C46G7.2 Uncharacterized protein, Caenorhabditis elegans

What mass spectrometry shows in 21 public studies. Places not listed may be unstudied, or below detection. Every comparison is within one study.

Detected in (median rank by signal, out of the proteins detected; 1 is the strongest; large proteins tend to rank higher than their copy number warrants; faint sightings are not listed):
  whole body	rank 790 of 5100 (4 studies, 260 to 1400)
  young adult	rank 1000 of 5200 (2 studies, 780 to 1300)
  whole animal	rank 1100 of 5000 (3 studies, 750 to 1200)
  whole organism	rank 1200 of 3800 (7 studies, 230 to 1900)
  L4 larva	rank 860 of 1700 (1 study)
  whole worm	rank 940 of 1400 (1 study)
  adult worm	rank 1300 of 2100 (1 study)

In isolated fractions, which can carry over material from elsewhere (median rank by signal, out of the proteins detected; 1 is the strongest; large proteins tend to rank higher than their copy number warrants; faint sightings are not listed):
  whole animal, insoluble fraction	rank 360 of 3900 (1 study)

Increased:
  adult day 5 vs adult day 1, in single whole adult Caenorhabditis elegans worms: 1.5× (n=11)
  added Sip1 vs no added chaperone, in insoluble fraction of lysate from non-synchronized hsp-17 deletion Caenorhabditis elegans heated at 37 °C: 7.9× (n=4)

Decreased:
  adult day 10 vs adult day 5, in single whole adult Caenorhabditis elegans worms: 1.7× (n=10)
  added Hsp17 vs no added chaperone, in soluble fraction of lysate from non-synchronized hsp-17 deletion Caenorhabditis elegans heated at 37 °C: 1.9× (n=4)
  added Sip1 vs no added chaperone, in soluble fraction of lysate from non-synchronized hsp-17 deletion Caenorhabditis elegans heated at 37 °C: 2× (n=4)
  day 5 vs day 1 of adulthood, wild type, in whole adult C. elegans worms: 2.5× (n=4)
  day 15 vs day 1 of adulthood, wild type, in whole adult C. elegans worms: 2.9× (n=4)

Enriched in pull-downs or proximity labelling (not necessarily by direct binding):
  anti-Lys48-linked polyubiquitin IP vs anti-FLAG control IP, in immunoprecipitates from wild-type Caenorhabditis elegans at day 5 of adulthood: quantified only in K48 polyUb IP (n=3)
  TurboID::PRG-1 pull-down vs TurboID::PIE-1 3'UTR control, in TurboID proximity-labelling pull-downs from adult Caenorhabditis elegans: 3.1× (n=3)